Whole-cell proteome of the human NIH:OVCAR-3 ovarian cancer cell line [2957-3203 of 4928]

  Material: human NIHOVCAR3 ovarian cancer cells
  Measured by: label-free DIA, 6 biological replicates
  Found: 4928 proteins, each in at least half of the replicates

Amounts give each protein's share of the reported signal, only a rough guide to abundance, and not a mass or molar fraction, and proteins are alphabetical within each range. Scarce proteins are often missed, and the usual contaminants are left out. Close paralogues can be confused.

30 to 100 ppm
ACO1 (Cytoplasmic aconitate hydratase) [P21399]; ACP6 (Lysophosphatidic acid phosphatase type 6) [Q9NPH0]; ACTR10 (Actin-related protein 10) [Q9NZ32]; AKR7A2 (Aflatoxin B1 aldehyde reductase member 2) [O43488]; ANAPC2 (Anaphase-promoting complex subunit 2) [Q9UJX6]; ANAPC7 (Anaphase-promoting complex subunit 7) [Q9UJX3]; ARF5 (ADP-ribosylation factor 5) [P84085]; ARHGAP35 (Rho GTPase-activating protein 35) [Q9NRY4].
ARHGAP5 (Rho GTPase-activating protein 5) [Q13017]; ARHGEF5 (Rho guanine nucleotide exchange factor 5) [Q12774]; ARL6IP4 (ADP-ribosylation factor-like protein 6-interacting protein 4) [Q66PJ3]; ASPH (Aspartyl/asparaginyl beta-hydroxylase) [Q12797]; ATG7 (Ubiquitin-like modifier-activating enzyme ATG7) [O95352]; ATP6AP1 (V-type proton ATPase subunit S1) [Q15904]; ATPAF1 (ATP synthase mitochondrial F1 complex assembly factor 1) [Q5TC12]; ATXN2 (Ataxin-2) [Q99700].
BAG5 (BAG family molecular chaperone regulator 5) [Q9UL15]; BLK (Tyrosine-protein kinase Blk) [P51451]; CAP2 (Adenylyl cyclase-associated protein 2) [P40123]; CDK5RAP3 (CDK5 regulatory subunit-associated protein 3) [Q96JB5]; CEP170 (Centrosomal protein of 170 kDa) [Q5SW79]; CHRAC1 (Chromatin accessibility complex protein 1) [Q9NRG0]; CMTM6 (CKLF-like MARVEL transmembrane domain-containing protein 6) [Q9NX76]; COL4A2 (Collagen alpha-2(IV) chain) [P08572].
COLGALT1 (Procollagen galactosyltransferase 1) [Q8NBJ5]; COPS7B (COP9 signalosome complex subunit 7b) [Q9H9Q2]; CORO2A (Coronin-2A) [Q92828]; CPM (Carboxypeptidase M) [P14384]; CREB1 (Cyclic AMP-responsive element-binding protein 1) [P16220]; DCTN5 (Dynactin subunit 5) [Q9BTE1]; DDX41 (Probable ATP-dependent RNA helicase DDX41) [Q9UJV9]; DENND4C (DENN domain-containing protein 4C) [Q5VZ89].
DHODH (Dihydroorotate dehydrogenase (quinone), mitochondrial) [Q02127]; DHRS7B (Dehydrogenase/reductase SDR family member 7B) [Q6IAN0]; DIAPH2 (Protein diaphanous homolog 2) [O60879]; DICER1 (Endoribonuclease Dicer) [Q9UPY3]; DLGAP4 (Disks large-associated protein 4) [Q9Y2H0]; DMAP1 (DNA methyltransferase 1-associated protein 1) [Q9NPF5]; DNAJB6 (DnaJ homolog subfamily B member 6) [O75190]; DUSP23 (Dual specificity protein phosphatase 23) [Q9BVJ7].
EIF2D (Eukaryotic translation initiation factor 2D) [P41214]; EIF4EBP1 (Eukaryotic translation initiation factor 4E-binding protein 1) [Q13541]; EIF4G3 (Eukaryotic translation initiation factor 4 gamma 3) [O43432]; EMC7 (Endoplasmic reticulum membrane protein complex subunit 7) [Q9NPA0]; ENO2 (Gamma-enolase) [P09104]; ERI1 (3'-5' exoribonuclease 1) [Q8IV48]; EXOC1 (Exocyst complex component 1) [Q9NV70]; EXOSC4 (Exosome complex component RRP41) [Q9NPD3].
FAF1 (FAS-associated factor 1) [Q9UNN5]; FAM136A (Protein FAM136A) [Q96C01]; FAM83H (Protein FAM83H) [Q6ZRV2]; FAM98A (Protein FAM98A) [Q8NCA5]; FRG1 (Protein FRG1) [Q14331]; GAK (Cyclin-G-associated kinase) [O14976]; GIT1 (ARF GTPase-activating protein GIT1) [Q9Y2X7]; GLS (Glutaminase kidney isoform, mitochondrial) [O94925].
GNPDA2 (Glucosamine-6-phosphate deaminase 2) [Q8TDQ7]; GOLPH3 (Golgi phosphoprotein 3) [Q9H4A6]; GSK3A (Glycogen synthase kinase-3 alpha) [P49840]; GSPT2 (Eukaryotic peptide chain release factor GTP-binding subunit ERF3B) [Q8IYD1]; GSTM2 (Glutathione S-transferase Mu 2) [P28161]; GTF2F2 (General transcription factor IIF subunit 2) [P13984]; GTF3C2 (General transcription factor 3C polypeptide 2) [Q8WUA4]; HCCS (Holocytochrome c-type synthase) [P53701].
HELLS (Lymphoid-specific helicase) [Q9NRZ9]; HOOK3 (Protein Hook homolog 3) [Q86VS8]; HSD17B11 (Estradiol 17-beta-dehydrogenase 11) [Q8NBQ5]; IFIT5 (Interferon-induced protein with tetratricopeptide repeats 5) [Q13325]; ILVBL (2-hydroxyacyl-CoA lyase 2) [A1L0T0]; ISG15 (Ubiquitin-like protein ISG15) [P05161]; IST1 (IST1 homolog) [P53990]; ITCH (E3 ubiquitin-protein ligase Itchy homolog) [Q96J02].
ITGB8 (Integrin beta-8) [P26012]; KHDRBS3 (KH domain-containing, RNA-binding, signal transduction-associated protein 3) [O75525]; KIF1B (Kinesin-like protein KIF1B) [O60333]; KIF2C (Kinesin-like protein KIF2C) [Q99661]; KNOP1 (Lysine-rich nucleolar protein 1) [Q1ED39]; LENG1 (Leukocyte receptor cluster member 1) [Q96BZ8]; LIMA1 (LIM domain and actin-binding protein 1) [Q9UHB6]; LNPK (Endoplasmic reticulum junction formation protein lunapark) [Q9C0E8].
LPCAT1 (Lysophosphatidylcholine acyltransferase 1) [Q8NF37]; LRRC1 (Leucine-rich repeat-containing protein 1) [Q9BTT6]; LRRC57 (Leucine-rich repeat-containing protein 57) [Q8N9N7]; LRRFIP2 (Leucine-rich repeat flightless-interacting protein 2) [Q9Y608]; LTV1 (Protein LTV1 homolog) [Q96GA3]; LUZP1 (Leucine zipper protein 1) [Q86V48]; LYAR (Cell growth-regulating nucleolar protein) [Q9NX58]; MACF1 (Microtubule-actin cross-linking factor 1, isoforms 1/2/3/4/5) [Q9UPN3].
MAN2B1 (Lysosomal alpha-mannosidase) [O00754]; MED14 (Mediator of RNA polymerase II transcription subunit 14) [O60244]; MED23 (Mediator of RNA polymerase II transcription subunit 23) [Q9ULK4]; METTL13 (eEF1A lysine and N-terminal methyltransferase) [Q8N6R0]; MIA2 (Melanoma inhibitory activity protein 2) [Q96PC5]; MLF2 (Myeloid leukemia factor 2) [Q15773]; MORC2 (ATPase MORC2) [Q9Y6X9]; MRI1 (Methylthioribose-1-phosphate isomerase) [Q9BV20].
MRPL40 (Large ribosomal subunit protein mL40) [Q9NQ50]; MRPL46 (Large ribosomal subunit protein mL46) [Q9H2W6]; MRPS15 (Small ribosomal subunit protein uS15m) [P82914]; MRPS30 (Large ribosomal subunit protein mL65) [Q9NP92]; MT-ND5 (NADH-ubiquinone oxidoreductase chain 5) [P03915]; MTR (Methionine synthase) [Q99707]; MVD (Diphosphomevalonate decarboxylase) [P53602]; MYO18A (Unconventional myosin-XVIIIa) [Q92614].
NAA20 (N-alpha-acetyltransferase 20) [P61599]; NDUFS4 (NADH dehydrogenase [ubiquinone] iron-sulfur protein 4, mitochondrial) [O43181]; NECAP1 (Adaptin ear-binding coat-associated protein 1) [Q8NC96]; NELFA (Negative elongation factor A) [Q9H3P2]; NF2 (Merlin) [P35240]; NOC3L (Nucleolar complex protein 3 homolog) [Q8WTT2]; NOL10 (Nucleolar protein 10) [Q9BSC4]; NOP9 (Nucleolar protein 9) [Q86U38].
NPC1 (NPC intracellular cholesterol transporter 1) [O15118]; NRBP1 (Nuclear receptor-binding protein) [Q9UHY1]; NTMT1 (N-terminal Xaa-Pro-Lys N-methyltransferase 1) [Q9BV86]; NUBP1 (Cytosolic Fe-S cluster assembly factor NUBP1) [P53384]; NUCB2 (Nucleobindin-2) [P80303]; NUDT19 (Acyl-coenzyme A diphosphatase NUDT19) [A8MXV4]; NUDT9 (ADP-ribose pyrophosphatase, mitochondrial) [Q9BW91]; ODR4 (Protein odr-4 homolog) [Q5SWX8].
OPLAH (5-oxoprolinase) [O14841]; ORMDL3 (ORM1-like protein 3) [Q8N138]; PARN (Poly(A)-specific ribonuclease PARN) [O95453]; PARVB/PARVA (Beta-parvin) [Q9HBI1]; PAWR (PRKC apoptosis WT1 regulator protein) [Q96IZ0]; PC (Pyruvate carboxylase, mitochondrial) [P11498]; PCID2 (PCI domain-containing protein 2) [Q5JVF3]; PHLDB2 (Pleckstrin homology-like domain family B member 2) [Q86SQ0].
PIGK (GPI-anchor transamidase) [Q92643]; PITHD1 (PITH domain-containing protein 1) [Q9GZP4]; PLEKHA6 (Pleckstrin homology domain-containing family A member 6) [Q9Y2H5]; PML (Protein PML) [P29590]; PNKP (Bifunctional polynucleotide phosphatase/kinase) [Q96T60]; PNO1 (RNA-binding protein PNO1) [Q9NRX1]; POFUT2 (GDP-fucose protein O-fucosyltransferase 2) [Q9Y2G5]; POP5 (Ribonuclease P/MRP protein subunit POP5) [Q969H6].
PPFIA1 (Liprin-alpha-1) [Q13136]; PPM1B (Protein phosphatase 1B) [O75688]; PPP4R2 (Serine/threonine-protein phosphatase 4 regulatory subunit 2) [Q9NY27]; PREPL (Prolyl endopeptidase-like) [Q4J6C6]; PTPRF (Receptor-type tyrosine-protein phosphatase F) [P10586]; PXN (Paxillin) [P49023]; PYCARD (Apoptosis-associated speck-like protein containing a CARD) [Q9ULZ3]; QKI (KH domain-containing RNA-binding protein QKI) [Q96PU8].
RAMAC (RNA guanine-N7 methyltransferase activating subunit) [Q9BTL3]; RBM17 (Splicing factor 45) [Q96I25]; RBM22 (Pre-mRNA-splicing factor RBM22) [Q9NW64]; RBMS1 (RNA-binding motif, single-stranded-interacting protein 1) [P29558]; RBPJ (Recombining binding protein suppressor of hairless) [Q06330]; RCN2 (Reticulocalbin-2) [Q14257]; RHOT2 (Mitochondrial Rho GTPase 2) [Q8IXI1]; RPA3 (Replication protein A 14 kDa subunit) [P35244].
RPAP1 (RNA polymerase II-associated protein 1) [Q9BWH6]; RPF1 (Ribosome production factor 1) [Q9H9Y2]; RPS19BP1 (Active regulator of SIRT1) [Q86WX3]; RPS6KA3 (Ribosomal protein S6 kinase alpha-3) [P51812]; RRAGC (Ras-related GTP-binding protein C) [Q9HB90]; SAMHD1 (Deoxynucleoside triphosphate triphosphohydrolase SAMHD1) [Q9Y3Z3]; SELENOF (Selenoprotein F) [O60613]; SERPINB5 (Serpin B5) [P36952].
SH3GL1 (Endophilin-A2) [Q99961]; SKIC8 (Superkiller complex protein 8) [Q9GZS3]; SLC27A3 (Long-chain fatty acid transport protein 3) [Q5K4L6]; SMARCC2 (SWI/SNF complex subunit SMARCC2) [Q8TAQ2]; SMARCD1 (SWI/SNF-related matrix-associated actin-dependent regulator of chromatin subfamily D member 1) [Q96GM5]; SMN1 (Survival motor neuron protein) [Q16637]; SNAPIN (SNARE-associated protein Snapin) [O95295]; SNRNP27 (U4/U6.U5 small nuclear ribonucleoprotein 27 kDa protein) [Q8WVK2].
SORT1 (Sortilin) [Q99523]; SPG21 (Maspardin) [Q9NZD8]; SPR (Sepiapterin reductase) [P35270]; SPTLC1 (Serine palmitoyltransferase 1) [O15269]; SRPK1 (SRSF protein kinase 1) [Q96SB4]; SRRM1 (Serine/arginine repetitive matrix protein 1) [Q8IYB3]; SSH3 (Protein phosphatase Slingshot homolog 3) [Q8TE77]; STX17 (Syntaxin-17) [P56962].
STX3 (Syntaxin-3) [Q13277]; TARS2 (Threonine--tRNA ligase, mitochondrial) [Q9BW92]; TM9SF1 (Transmembrane 9 superfamily member 1) [O15321]; TMA16 (Translation machinery-associated protein 16) [Q96EY4]; TMED1 (Transmembrane emp24 domain-containing protein 1) [Q13445]; TMED4 (Transmembrane emp24 domain-containing protein 4) [Q7Z7H5]; TMEM70 (Transmembrane protein 70, mitochondrial) [Q9BUB7]; TMF1 (TATA element modulatory factor) [P82094].
TRIM16 (Tripartite motif-containing protein 16) [O95361]; TRIM38 (E3 ubiquitin-protein ligase TRIM38) [O00635]; TRNT1 (CCA tRNA nucleotidyltransferase 1, mitochondrial) [Q96Q11]; TSEN15 (tRNA-splicing endonuclease subunit Sen15) [Q8WW01]; TTI2 (TELO2-interacting protein 2) [Q6NXR4]; TUBA8 (Tubulin alpha-8 chain) [Q9NY65]; UBAP2 (Ubiquitin-associated protein 2) [Q5T6F2]; UFSP2 (Ufm1-specific protease 2) [Q9NUQ7].
URB2 (Unhealthy ribosome biogenesis protein 2 homolog) [Q14146]; VANGL1 (Vang-like protein 1) [Q8TAA9]; VKORC1L1 (Vitamin K epoxide reductase complex subunit 1-like protein 1) [Q8N0U8]; VWA8 (von Willebrand factor A domain-containing protein 8) [A3KMH1]; WASHC2A (WASH complex subunit 2A) [Q641Q2]; WDR44 (WD repeat-containing protein 44) [Q5JSH3]; WDR48 (WD repeat-containing protein 48) [Q8TAF3]; WDR82 (WD repeat-containing protein 82) [Q6UXN9].
WIPF2 (WAS/WASL-interacting protein family member 2) [Q8TF74]; WNK1 (Serine/threonine-protein kinase WNK1) [Q9H4A3]; XIAP (E3 ubiquitin-protein ligase XIAP) [P98170]; XRN1 (5'-3' exoribonuclease 1) [Q8IZH2]; YEATS4 (YEATS domain-containing protein 4) [O95619]; YIF1A (Protein YIF1A) [O95070]; ZC3H15 (Zinc finger CCCH domain-containing protein 15) [Q8WU90]; ZDHHC5 (Palmitoyltransferase ZDHHC5) [Q9C0B5].
ZMIZ2 (Zinc finger MIZ domain-containing protein 2) [Q8NF64]; ZNF185 (Zinc finger protein 185) [O15231]; ZNF706 (Zinc finger protein 706) [Q9Y5V0]; ZNHIT2 (Zinc finger HIT domain-containing protein 2) [Q9UHR6]; ZNRF2 (E3 ubiquitin-protein ligase ZNRF2) [Q8NHG8].

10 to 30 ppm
ACBD5 (Acyl-CoA-binding domain-containing protein 5) [Q5T8D3]; ACSL4 (Long-chain-fatty-acid--CoA ligase 4) [O60488]; AKAP13 (A-kinase anchor protein 13) [Q12802]; AMOTL2 (Angiomotin-like protein 2) [Q9Y2J4]; ANAPC4 (Anaphase-promoting complex subunit 4) [Q9UJX5]; ARMC10 (Armadillo repeat-containing protein 10) [Q8N2F6]; AVEN (Cell death regulator Aven) [Q9NQS1]; BNIP1 (Vesicle transport protein SEC20) [Q12981]; COG2 (Conserved oligomeric Golgi complex subunit 2) [Q14746]; COL26A1 (Collagen alpha-1(XXVI) chain) [Q96A83]; DDRGK1 (DDRGK domain-containing protein 1) [Q96HY6]; DIMT1 (Dimethyladenosine transferase) [Q9UNQ2]; DNAJB4 (DnaJ homolog subfamily B member 4) [Q9UDY4]; DNASE2 (Deoxyribonuclease-2-alpha) [O00115]; EXOC5 (Exocyst complex component 5) [O00471]; FTO (Alpha-ketoglutarate-dependent dioxygenase FTO) [Q9C0B1]; GATB (Glutamyl-tRNA(Gln) amidotransferase subunit B, mitochondrial) [O75879]; LIMCH1 (LIM and calponin homology domains-containing protein 1) [Q9UPQ0]; MCAT (Malonyl-CoA-acyl carrier protein transacylase, mitochondrial) [Q8IVS2]; MTM1 (Myotubularin) [Q13496]; NOG (Noggin) [Q13253]; POLR3D (DNA-directed RNA polymerase III subunit RPC4) [P05423]; QTRT2 (Queuine tRNA-ribosyltransferase accessory subunit 2) [Q9H974].
SEC24A (Protein transport protein Sec24A) [O95486]; SENP3 (Sentrin-specific protease 3) [Q9H4L4]; SMARCD2 (SWI/SNF-related matrix-associated actin-dependent regulator of chromatin subfamily D member 2) [Q92925]; SPC24 (Kinetochore protein Spc24) [Q8NBT2]; SPECC1L (Cytospin-A) [Q69YQ0]; SUDS3 (Sin3 histone deacetylase corepressor complex component SDS3) [Q9H7L9]; SUMF2 (Inactive C-alpha-formylglycine-generating enzyme 2) [Q8NBJ7]; SURF6 (Surfeit locus protein 6) [O75683]; TSC22D1 (TSC22 domain family protein 1) [Q15714]; UBR1 (E3 ubiquitin-protein ligase UBR1) [Q8IWV7]; XAB2 (Pre-mRNA-splicing factor SYF1) [Q9HCS7].